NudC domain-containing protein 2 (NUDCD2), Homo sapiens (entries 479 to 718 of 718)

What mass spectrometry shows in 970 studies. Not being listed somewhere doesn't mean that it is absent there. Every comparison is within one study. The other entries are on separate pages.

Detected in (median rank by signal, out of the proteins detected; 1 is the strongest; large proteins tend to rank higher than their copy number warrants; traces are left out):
* N/TERT keratinocytes — no. 2800 of 4700 (1 study)
* SW480 and SW620 cells — no. 2400 of 3700 (1 study)
* mature monocyte-derived dendritic cells (Homo sapiens with human herpesvirus 1) — no. 2500 of 3800 (1 study)
* SK-N-BE(2) cells (Homo sapiens with Human alphaherpesvirus 3) — no. 3000 of 5600 (1 study)
* meibomian gland carcinoma cells — no. 2500 of 3800 (1 study)
* endothelial cells — no. 2700 of 4300 (1 study)
* ARPE-19 cells — no. 3300 of 6600 (2 studies, 1800 to 4800)
* ovarian clear cell carcinoma cells — no. 3200 of 6100 (1 study)
* left ventricle — no. 3000 of 5600 (4 studies, 2400 to 4200)
* bronchial epithelial cells (Homo sapiens with Severe acute respiratory syndrome coronavirus 2) — no. 3000 of 5400 (1 study)
* iPSC-derived astrocytes (Homo sapiens with JC polyomavirus) — no. 3500 of 7600 (1 study)
* platelets — no. 2400 of 3500 (3 studies, 1900 to 2400)
* breast — no. 3300 of 6600 (2 studies, 3300 to 3400)
* HPNE cells — no. 2900 of 4900 (1 study)
* hepatocyte spheroids — no. 2500 of 3700 (1 study)
* AML blasts — no. 3200 of 5800 (2 studies, 2800 to 3500)
* enteroids — no. 3300 of 6300 (1 study)
* monocyte-derived mature dendritic cells (Homo sapiens with Human alphaherpesvirus 2) — no. 2600 of 3900 (1 study)
* pericytes — no. 3400 of 6500 (1 study)
* LNCaP AI cells — no. 3400 of 6700 (1 study)
* low-grade serous ovarian carcinoma cell lines — no. 3100 of 5500 (1 study)
* mature monocyte-derived dendritic cells — no. 2600 of 3800 (1 study)
* A673 cells — no. 3400 of 6300 (1 study)
* SiHa cells (Homo sapiens with Human papillomavirus type 16) — no. 2600 of 3900 (1 study)
* kidney cortex — no. 3300 of 6200 (1 study)
* BT-549 cells — no. 2900 of 4800 (3 studies, 1400 to 3300)
* CD34+ bone marrow cells — no. 2700 of 4100 (1 study)
* B cells — no. 3000 of 4900 (2 studies, 1400 to 4500)
* monocyte-derived mature dendritic cells (Homo sapiens with Human alphaherpesvirus 1) — no. 2700 of 3900 (1 study)
* Panc 10.05 cells — no. 3200 of 5500 (1 study)
* Mono-Mac-6 cells — no. 3300 of 6000 (1 study)
* ovarian carcinoma — no. 2900 of 4400 (1 study)
* Huh7 cells — no. 3700 of 7500 (8 studies, middle half 2800 to 4300)
* urothelial cells — no. 3800 of 7500 (1 study)
* intermediate monocytes — no. 2800 of 4100 (1 study)
* iPSC-derived macrophages — no. 3200 of 5300 (3 studies, 2200 to 3300)
* H4 cells — no. 3100 of 5100 (1 study)
* MM6 cells — no. 3400 of 5900 (1 study)
* HepAD38 cells — no. 2900 of 4400 (1 study)
* thoracic aorta — no. 3600 of 6800 (1 study)
* synovial membrane — no. 3700 of 7000 (1 study)
* TEX cells — no. 3600 of 6800 (1 study)
* cancer cell lines — no. 3600 of 6600 (1 study)
* pancreatic stroma — no. 3300 of 5300 (1 study)
* aortic smooth muscle cells — no. 3200 of 5300 (1 study)
* interventricular septum — no. 3300 of 5400 (1 study)
* peripheral blood leukemia cells — no. 3400 of 5600 (3 studies, 3200 to 3900)
* intestinal epithelial cell monolayers — no. 3300 of 5500 (1 study)
* A549 cells (Homo sapiens with Human adenovirus C serotype 5) — no. 3400 of 5600 (1 study)
* kidney tubulointerstitium — no. 3700 of 6800 (1 study)
* pancreatic neuroendocrine neoplasm — no. 3800 of 7000 (1 study)
* right atrium — no. 3300 of 5200 (2 studies, 3000 to 3600)
* DKFZ-BT66 cells — no. 3400 of 5700 (1 study)
* GP2d cells — no. 3600 of 6200 (1 study)
* renal proximal tubular epithelial cells — no. 4000 of 7500 (1 study)
* A549 cells (Homo sapiens with Simian adenovirus Y25 with Severe acute respiratory syndrome coronavirus 2) — no. 3700 of 6400 (1 study)
* ERα-CALUX cells — no. 3200 of 4700 (1 study)
* PNT1A cells — no. 3400 of 5300 (1 study)
* OCI-Ly1 cells — no. 4100 of 7900 (1 study)
* SET-2 cells — no. 3600 of 5900 (1 study)
* placenta barrier model — no. 3900 of 7000 (1 study)
* THP-1 macrophages (Homo sapiens with Vaccinia virus) — no. 4000 of 7200 (1 study)
* oral squamous cell carcinoma — no. 3200 of 4600 (1 study)
* NCI-H1568 cells — no. 4000 of 7200 (1 study)
* Hep3B2.1-7 cells — no. 3800 of 6600 (1 study)
* iPSC-derived retinal pigment epithelium — no. 4100 of 7600 (1 study)
* bile duct — no. 3200 of 4600 (1 study)
* HaCaT cells (Homo sapiens with Human alphaherpesvirus 1) — no. 3600 of 5800 (1 study)
* K029A cells — no. 3900 of 6600 (1 study)
* COR-L24 cells — no. 4400 of 8500 (1 study)
* renal proximal tubular epithelial cells (Homo sapiens with BK polyomavirus) — no. 4200 of 7500 (1 study)
* urothelial cells (Homo sapiens with BK polyomavirus) — no. 4200 of 7500 (1 study)
* iPSC-derived myoblasts — no. 3700 of 5700 (1 study)
* left atrium — no. 3500 of 5300 (1 study)
* fibroblasts (Homo sapiens with human cytomegalovirus) — no. 4000 of 6600 (1 study)
* HFFF-TERT fibroblasts (Homo sapiens with human cytomegalovirus) — no. 4200 of 7300 (1 study)
* tumor pericytes — no. 3700 of 5600 (1 study)
* lentoid bodies — no. 4600 of 8700 (1 study)
* osteosarcoma cells — no. 4200 of 7100 (1 study)
* TIG-3 cells — no. 4100 of 6700 (1 study)
* tumor — no. 4000 of 6200 (1 study)
* HFFF-TERT fibroblasts (Homo sapiens with Human betaherpesvirus 5) — no. 4400 of 7800 (1 study)
* embryoid bodies — no. 4300 of 7200 (1 study)
* prefrontal cortex — no. 4700 of 8500 (1 study)
* Hs 578T cells — no. 3800 of 5500 (1 study)
* giant cell tumor of bone cells — no. 4300 of 7000 (1 study)
* peripheral blood AML blasts — no. 3800 of 5500 (1 study)
* KBM-7 cells — no. 4500 of 7500 (1 study)
* Huh7 cells (Homo sapiens with SARS coronavirus) — no. 4200 of 6500 (1 study)
* mammary xenograft tumor (Homo sapiens with Mus musculus) — no. 4700 of 8100 (1 study)
* KYSE-270 cells — no. 4800 of 8300 (1 study)
* HFFF-TERT fibroblasts — no. 4400 of 6900 (2 studies, 3600 to 5200)
* liver spheroids — no. 4100 of 5900 (1 study)
* colon goblet cells — no. 4400 of 6800 (1 study)
* cancer-associated fibroblasts — no. 4300 of 6400 (1 study)
* SU.86.86 cells — no. 4800 of 7900 (1 study)
* bone marrow mesenchymal stem cells — no. 4600 of 7100 (1 study)
* midbrain organoids — no. 4400 of 6300 (1 study)
* HFFF-TERT fibroblasts (Homo sapiens with Vaccinia virus) — no. 4600 of 6900 (2 studies, 3800 to 5400)
* RC-K8 cells — no. 4900 of 7800 (1 study)
* organotypic epidermis — no. 4600 of 6700 (1 study)
* A-498 cells — no. 4800 of 7400 (1 study)
* foreskin fibroblasts — no. 4800 of 7200 (1 study)
* valve interstitial cells — no. 5200 of 7600 (1 study)
* JJN-3 cells — no. 5500 of 8400 (1 study)
* NCI-H929 cells — no. 5800 of 8500 (1 study)
* kidney tubular epithelial cells — no. 6100 of 9200 (1 study)

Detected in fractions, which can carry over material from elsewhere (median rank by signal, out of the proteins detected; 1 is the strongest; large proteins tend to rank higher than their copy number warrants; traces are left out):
* MDA-MB-231 cells, cytosol — no. 530 of 4200 (1 study)
* HEK293F cells, cytosol — no. 610 of 2900 (1 study)
* MDA-MB-231 cells, extracellular vesicles — no. 530 of 2100 (1 study)
* MIA PaCa-2 cells, soluble fraction — no. 550 of 2000 (1 study)
* MDA-MB-231 cells, membranes — no. 810 of 4300 (1 study)
* Jurkat cells, extracellular vesicles — no. 1100 of 4600 (1 study)
* KE-37 cells, centrosomes — no. 880 of 3000 (1 study)
* BEAS-2B cells, cytoplasm — no. 1000 of 3800 (1 study)
* IMR-90 cells, soluble fraction — no. 1600 of 7100 (1 study)
* HEK293F cells, cytoplasm — no. 1600 of 5700 (1 study)
* engineered vascular tissue, ECM-enriched extract (guanidine) — no. 2300 of 7800 (1 study)

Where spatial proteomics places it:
* cytosol — U2OS cells, NCI-H2009 cells, Flp-In 293 cells, HEK293 cells, SGBS adipocytes, SGBS preadipocytes, CFBE41o- cells, A549 cells

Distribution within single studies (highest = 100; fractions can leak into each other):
* haematopoietic and lymphoid cancer cell lines 100, stomach cancer cell lines 46, large intestine cancer cell lines 42, prostate cancer cell lines 41, down to biliary tract cancer cell lines 18
* HCC1937 cells 100, BT-549 cells 89, LCC2 cells 86, MCF7 cells 81, down to HCC1569 cells 55
* MDA-MB-157 cells 100, T47D cells 75, SUM149PT cells 66, CAL-51 cells 65, down to HCC1419 cells 45
* HT-29 cells 100, induced pluripotent stem cells 57, RKO cells 55
* embryoid bodies 100, embryonic stem cells 91, foreskin fibroblasts 57
* Caki-2 cells 100, ECRF24 cells 65, Caki-1 cells 51, ACHN cells 39, down to A-498 cells 25
* PLB-985 cells 100, Kasumi-1 cells 93, UT-7 cells 85, NB4 cells 85, down to SET-2 cells 31
* A375 cells 100, SH-4 cells 98, SK-MEL-1 cells 91, SK-MEL-3 cells 85, down to RPMI-7951 cells 44
* A3 cells 100, Jurkat cells 92, MOLT-14 cells 87, KARPAS-45 cells 85, down to ALL-PO cells 43
* TT cells 100, COR-L24 cells 65, KYSE-270 cells 42, SU.86.86 cells 40
* Jurkat cells 100, CAL-33 cells 49, HEK293T cells 47, SK-N-AS cells 47
* HLE cells 100, SNU-387 cells 70, SNU-182 cells 56, HLF cells 52, down to HuH-1 cells 15
* NCI-H2030 cells 100, K562 cells 97, A431 cells 76, BLM cells 72, down to SK-MEL-147 cells 40
* SW1990 cells 100, PANC-1 cells 67, Panc 10.05 cells 37, MIA PaCa-2 cells 36, down to HPAC cells 21
* HLE cells 100, SNU-387 cells 69, SNU-182 cells 56, PH5CM-LTb1 cells 55, down to HuH-1 cells 16
* fractions of neural stem cells: cytosol 100, whole 83, nucleus 25

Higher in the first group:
* EBV infection (4 days) vs uninfected — primary B cells isolated from human peripheral blood and cultured — 1.4x (n=3)
* EBV infection (7 days) vs uninfected — primary B cells isolated from human peripheral blood and cultured — 1.6x (n=3)
* EBV infection (14 days) vs uninfected — primary B cells isolated from human peripheral blood and cultured — 1.3x (n=3)
* SARS-CoV-2 infection (24 h) vs mock — human Calu-3 cells — 1.8x (n=3)
* Torin vs DMSO — cultured human cells (FamC set) — 1.3x (n=4)
* CB039 (24 h) vs DMSO — human HCT-116 colon cancer cells — 1.6x (n=4)
* CB093 (24 h) vs DMSO — human HCT-116 colon cancer cells — 1.8x (n=4)
* heat shock vs control — crude chromatin fraction of human HEK293 cells — 4.4x (n=3)
* heat shock followed by recovery vs control — crude chromatin fraction of human HEK293 cells — 3.8x (n=3)
* PSTK knockout vs wild type, both treated with BSO — human HT-1080 cells — 1.5x (n=5)
* SARS-CoV infection (48 h) vs mock — human Huh7 hepatoma cells — 1.3x (n=3)
* iPSC 201B7 vs parental dermal fibroblasts — human induced pluripotent stem cells 201B7 vs human dermal fibroblasts HDF1388 in culture — 1.5x (n=3)
* chronic BRAF-inhibitor resistant vs parental, both DMSO-treated — human K029A melanoma cells — 1.4x (n=3)
* ATP6V1E1 knockdown vs non-targeting control — lysosomes isolated by Lyso-IP from human K562 CRISPRi cells (total lysosomal extract) — 1.9x (n=3)
* hepatocellular carcinoma vs intrahepatic cholangiocarcinoma on normal liver — fresh-frozen tumour tissue from patients with liver or bile duct cancers — 2.7x (n=6)
* LNCaP prostate cancer cells vs benign RWPE-1 cells, both in MEM — human LNCaP prostate cancer cells vs human RWPE-1 benign prostate epithelial cells — 1.5x (n=3)
* formalin-fixed paraffin-embedded vs fresh frozen preservation — WHO grade I meningioma tumour tissue from patients — 1.6x (n=8)
* differentiation medium vs proliferation medium — immortalized human skeletal muscle cells (7304.1 line) in differentiation medium vs immortalized human skeletal muscle cells (7304.1 line) in proliferation medium — 1.6x (n=3)
* IGF1 supplementation vs none, day 5 of differentiation — primary human myotubes differentiated in culture from skeletal muscle myoblasts in serum-free medium — 1.6x (n=4)
* day 10 vs day 1 of differentiation, without IGF1 — primary human myotubes differentiated in culture from skeletal muscle myoblasts in serum-free medium — 1.9x (n=4)
* day 10 vs day 1 of differentiation, with IGF1 — primary human myotubes differentiated in culture from skeletal muscle myoblasts in serum-free medium — 2.5x (n=4)
* wheldone (1 µM, 24 h) vs DMSO — human OV231 ovarian cancer cells — 1.5x (n=3)
* STAU1 knockdown vs control — human RD embryonal rhabdomyosarcoma cells — 1.8x (n=3)
* day 18 vs day 0 of neuronal induction, 3D culture — human ReNcell neural stem cells differentiated into neurons — 1.4x (n=2)
* 32 °C vs 37 °C in CPSF6 knockdown cells — human U-2 OS osteosarcoma cells — 1.5x (n=4)
* reconditioning with whole blood vs decellularized — tissue-engineered human veins — 1.6x (n=15)
* GRASP55 knockout vs wild type — secreted proteins in culture medium of human WI-26 fibroblasts — 1.9x (n=4)

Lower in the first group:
* TYW2 knockout vs wild type — human A375 melanoma cells — 1.8x (n=6)
* NS1 G184R vs NS1 G184 virus (dsRNA-binding mutant, F103/M106 background) — human A549 cells — 1.6x (n=6)
* doxycycline-induced EWSR1-ERG knockdown vs untreated — human CHLA-25 Ewing sarcoma cells with doxycycline-inducible EWSR1-ERG shRNA — 2x (n=3)
* neurons vs neural progenitor cells — cortical neurons differentiated from human induced pluripotent stem cells vs neural progenitor cells differentiated from human induced pluripotent stem cells — 1.8x (n=6)
* cortical organoids (IDMA medium) vs undifferentiated iPSCs — 10-week cortical organoids differentiated from human induced pluripotent stem cells vs human induced pluripotent stem cells (UCLiOO017-A-1 line) — 2.1x (n=3)
* cortical organoids (BrainPhys medium) vs undifferentiated iPSCs — 10-week cortical organoids differentiated from human induced pluripotent stem cells vs human induced pluripotent stem cells (UCLiOO017-A-1 line) — 2.1x (n=3)
* 60 days of differentiation vs undifferentiated stem cells — human neocortex-derived neuroepithelial stem cell cultures — 2x (n=3)
* Q-VD-OPh vs DMSO vehicle — normal human epidermal keratinocytes cultured from neonatal foreskin — 4.8x (n=3)
* toxic epidermal necrolysis vs healthy skin — pan-cytokeratin-positive keratinocytes laser-microdissected from FFPE skin biopsies of people — 1.8x (n=5)
* cPDS vs untreated — human HEK293T cells — 1.7x (n=5)
* MG132 vs DMSO in complete medium — human HEK293T cells — 2x (n=4)
* MG132 vs DMSO in cysteine-free medium — human HEK293T cells — 1.8x (n=4)
* day 12 of hepatogenic differentiation vs day 0 undifferentiated — human induced pluripotent stem cells undergoing hepatogenic differentiation — 1.9x (n=4)
* day 12 of HC3X differentiation vs day 0 undifferentiated — human induced pluripotent stem cells undergoing hepatogenic differentiation — 2.7x (n=4)
* HCMV infection (72 h) vs mock, in wild-type cells — human HFF-1 foreskin fibroblasts — 1.6x (n=4)
* MG132 (from 2 h after infection) vs no MG132, in vaccinia virus infection at 12 h — human HFFF-TERT fibroblasts — 1.4x (n=3)
* ionizing radiation-induced senescence vs proliferating cells — human hTERT RPE-1 retinal pigment epithelial cells — 1.9x (n=4)
* induced hepatocytes vs iPSCs, both control — induced hepatocytes differentiated from human iPSCs in culture vs human induced pluripotent stem cells — 2.3x (n=5)
* day 12 vs day 0 of neuronal differentiation — H9 human embryonic stem cells differentiating into induced neurons by NGN2 induction — 1.4x (n=2)
* 9 days of differentiation vs undifferentiated iPSCs — human iPSC-derived NGN2-induced glial-free excitatory neurons (igNeurons) differentiated from iPSCs — 1.6x (n=3)
* day 60 vs day 5 of maturation, cTnC D65A mutant — human iPSC-derived cardiomyocytes — 1.7x (n=3)
* day 7 of neuronal differentiation vs undifferentiated iPSCs — human KOLF2.1J iPSCs differentiated into neurons in culture — 1.7x (n=5)
* day 5 vs day 0 of doxycycline-induced NGN3 differentiation — human NGN3-inducible iPSC-derived neurons (NGN3m line) differentiated in culture — 1.5x (n=3)
* day 5 vs day 3 of doxycycline-induced NGN3 differentiation — human NGN3-inducible iPSC-derived neurons (NGN3m line) differentiated in culture — 1.8x (n=3)
* day 7 of differentiation vs day 0 iPSCs — human Ff-I01 iPSCs differentiated into hepatocyte-like cells in 2D culture — 2.1x (n=3)
* day 9 of differentiation vs day 0 iPSCs — human Ff-I01 iPSCs differentiated into hepatocyte-like cells in 2D culture — 2x (n=3)
* day 11 of differentiation vs day 0 iPSCs — human Ff-I01 iPSCs differentiated into hepatocyte-like cells in 2D culture — 2.9x (n=3)
* day 13 of differentiation vs day 0 iPSCs — human Ff-I01 iPSCs differentiated into hepatocyte-like cells in 2D culture — 3.9x (n=3); this study has 2 more such comparisons
* co-culture with neural progenitor cells vs spheroids alone — human MCF-7 breast cancer cells FACS-sorted from 3D spheroids — 1.7x (n=4)
* 500 nM brequinar (7 days) vs DMSO — human PaTu-8902 pancreatic cancer cells — 1.6x (n=3)
* 5 uM brequinar (7 days) vs DMSO — human PaTu-8902 pancreatic cancer cells — 1.4x (n=3)
* TNF plus cycloheximide (24 h) vs before treatment — culture supernatant of human THP-1 cells — 2.3x (n=4)
* PMA-differentiated M0 macrophages vs undifferentiated THP-1 monocytes — PMA-differentiated human THP-1 macrophages vs human THP-1 cells — 1.7x (n=3)

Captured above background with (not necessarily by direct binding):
* RAF1 K375M-TurboID vs GFP-TurboID, both in full medium — streptavidin pull-downs of biotinylated proteins from human cells with doxycycline-inducible TurboID fusions — 3.2x (n=3)
* RAF1 K375M-TurboID vs GFP-TurboID, both amino acid starved for 30 min — streptavidin pull-downs of biotinylated proteins from human cells with doxycycline-inducible TurboID fusions — 3x (n=3)
* NDUFA9 pull-down vs mitochondrial-targeted control, empty vector, DMSO — streptavidin pull-downs of mitochondrial fractions from human cultured cells expressing TurboID (BF) fusions — quantified only in NDUFA9 empty DMSO (n=3)
* ATP5A pull-down vs mitochondrial-targeted control, empty vector, DMSO — streptavidin pull-downs of mitochondrial fractions from human cultured cells expressing TurboID (BF) fusions — quantified only in ATP5A empty DMSO (n=3)
* PIH1D1 BioID vs EGFP BioID, starvation — streptavidin pull-downs of BioID-labelled proteins from human Flp-In T-REx 293 cells — 3x (n=3)
* METTL3-BirA* (C-terminal) pull-down vs BirA* alone — streptavidin BioID pull-downs from human HEK293 T-REx Flp-In cells — 22x (n=4)
* METTL3-BirA* (C-terminal) pull-down vs NLS-BirA* — streptavidin BioID pull-downs from human HEK293 T-REx Flp-In cells — quantified only in METTL3 C-term (n=4)
* BirA-ADAR1 p110 EAA mutant vs BirA-GFP, untreated — BioID proximity-labeling pull-downs from human Flp-In T-REx 293 cells — quantified only in p110 EAA untreated (n=3)
* STG-p62 pull-down vs p62 knockout pull-down — GFP-Trap pull-downs from the membranous fraction of human Hap1 cells — 2.1x (n=3)
* PSMA4-miniTurbo pull-down vs miniTurbo-only control pull-down, both untreated — streptavidin pull-downs of biotinylated proteins from human HEK293 (Flp-In T-REx) cells expressing PSMA4-miniTurbo vs streptavidin pull-downs of biotinylated proteins from human HEK293 (Flp-In T-REx) cells expressing miniTurbo alone — 2.6x (n=4)
* TurboID-CFTR WT pull-down vs non-transfected cells — streptavidin pull-downs of biotinylated proteins from human HEK293 cells — quantified only in TurboID-CFTR WT (n=4)
* BirA*Flag-tLT330 pull-down vs BirA*Flag alone — streptavidin pull-downs from human HEK293 cells — 14x (n=3)
* GFP-NRBP1 pull-down vs wild-type cells (no GFP), untreated — anti-GFP pull-downs from human HEK293 cells — quantified only in GFP-NRBP1 untreated (n=5, technical repeats)
* FLAG-YARS1 pull-down vs FLAG tag alone — anti-FLAG pull-downs from human HEK293T cells transfected with FLAG-tagged YARS1 vs anti-FLAG pull-downs from human HEK293T cells transfected with FLAG tag only — quantified only in FLAG-YARS1 (n=3)
* MAFG miniTurbo pull-down (DMSO) vs NLS-miniTurbo control — streptavidin pull-downs of biotinylated proteins from human HEK293T cells expressing miniTurbo fusions — quantified only in MAFG DMSO (n=2)
* IRE1α-TurboID vs V5-TurboID control, both with DMSO — streptavidin pull-downs of biotinylated proteins from human HMC-1.2 mast cell leukemia cells expressing IRE1α-TurboID vs streptavidin pull-downs of biotinylated proteins from human HMC-1.2 mast cell leukemia cells expressing V5-TurboID — quantified only in IRE1a DMSO (n=3)
* IRE1α-TurboID vs V5-TurboID control, both with tunicamycin — streptavidin pull-downs of biotinylated proteins from human HMC-1.2 mast cell leukemia cells expressing IRE1α-TurboID vs streptavidin pull-downs of biotinylated proteins from human HMC-1.2 mast cell leukemia cells expressing V5-TurboID — 5.7x (n=3)
* IRE1β-TurboID vs V5-TurboID control, both with DMSO — streptavidin pull-downs of biotinylated proteins from human HMC-1.2 mast cell leukemia cells expressing IRE1β-TurboID vs streptavidin pull-downs of biotinylated proteins from human HMC-1.2 mast cell leukemia cells expressing V5-TurboID — quantified only in IRE1b DMSO (n=3)
* IRE1β-TurboID vs V5-TurboID control, both with tunicamycin — streptavidin pull-downs of biotinylated proteins from human HMC-1.2 mast cell leukemia cells expressing IRE1β-TurboID vs streptavidin pull-downs of biotinylated proteins from human HMC-1.2 mast cell leukemia cells expressing V5-TurboID — 18x (n=3)
* UltraID-MALT1 wild type vs UltraID-P2A-MALT1 control — streptavidin pull-downs of biotin-labelled proteins from MALT1-knockout Jurkat cells reconstituted with UltraID constructs — 6.8x (n=3)
* UltraID-MALT1 C464A vs UltraID-P2A-MALT1 control — streptavidin pull-downs of biotin-labelled proteins from MALT1-knockout Jurkat cells reconstituted with UltraID constructs — 17x (n=3)
* UltraID-MALT1 R518A vs UltraID-P2A-MALT1 control — streptavidin pull-downs of biotin-labelled proteins from MALT1-knockout Jurkat cells reconstituted with UltraID constructs — 11x (n=3)
* TurboID-Δ133p53α pull-down vs TurboID alone — streptavidin pull-downs from human U2OS Flp-In T-REx cells expressing TurboID fusions, induced with tetracycline for 24 h — quantified only in Δ133p53α (n=3)

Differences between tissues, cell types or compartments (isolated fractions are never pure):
* primary adipocytes vs stromal vascular fraction — Homo sapiens — 1.6x higher (n=7)
* nucleus vs cytosol, resting cells — Homo sapiens CD4+ T cells — 5.4x lower (n=3)
* membrane/organelle fraction vs cytosol, resting cells — Homo sapiens CD4+ T cells — 4.8x lower (n=3)
* foreskin fibroblasts vs H9 embryonic stem cells — Homo sapiens — 1.6x lower (n=3)
* foreskin fibroblasts vs HS980 embryonic stem cells — Homo sapiens — 1.4x lower (n=3)
* nuclear fraction vs cytoplasmic fraction — Homo sapiens HEK293F cells — 4.3x lower (n=4)
* microsomes vs cell lysate — human HEK293T cells expressing cleavable epitope-tagged REEP5 — 1.5x lower (n=3)
* microsomes vs cell lysate — human HEK293T cells expressing cleavable epitope-tagged SEC61b — 1.7x lower (n=3)
* HepG2 cells vs PH5CH hepatocytes — Homo sapiens — 1.5x lower (n=3)
* HLE cells vs PH5CH hepatocytes — Homo sapiens — 2x higher (n=3)
* HT-29 cells vs iPSCs — Homo sapiens — 1.7x higher (n=3)
* KURAMOCHI vs OVSAHO cells — Homo sapiens — 1.6x lower (n=6)
* KURAMOCHI vs CAOV3 cells — Homo sapiens — 1.5x lower (n=6)
* nucleus vs whole cell input — human neural stem cells — 3.1x lower (n=4)
* nucleus vs cytosol — human neural stem cells — 3.7x lower (n=4)
* hSYN1::dTomato+ neurons vs SOX2::EGFP+ progenitors at day 40 — Homo sapiens — 1.6x lower (n=3)
* hSYN1::dTomato+ neurons vs SOX2::EGFP+ progenitors at day 60 — Homo sapiens — 1.5x lower (n=3)
* hSYN1::dTomato+ neurons vs SOX2::EGFP+ progenitors at day 90 — Homo sapiens — 1.5x lower (n=3)
* hSYN1::dTomato+ neurons vs SOX2::EGFP+ progenitors at day 120 — Homo sapiens — 1.4x lower (n=3)
* whole adipose tissue vs stromal vascular fraction — Homo sapiens — 1.7x higher (n=7)

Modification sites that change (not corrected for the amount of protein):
* S142 phosphorylation (Q8WVJ2): okadaic acid vs untreated — human retinal pigment epithelial cells — 2.9x higher (n=3)
* Y145 phosphorylation (Q8WVJ2): additional 10% serum (10 min) vs untreated — human SU-DHL-4 cells — 2.3x higher (n=4)